Title: Cathepsin D (MGAL_10B023626), Mytilus galloprovincialis

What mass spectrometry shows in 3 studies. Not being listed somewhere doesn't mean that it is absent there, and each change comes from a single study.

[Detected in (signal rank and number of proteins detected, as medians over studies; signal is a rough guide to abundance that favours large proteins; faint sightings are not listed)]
* oocytes [#280 of 2700 (1 study)]
* gill [#670 of 3600 (1 study)]
* hemocytes [#680 of 1100 (1 study)]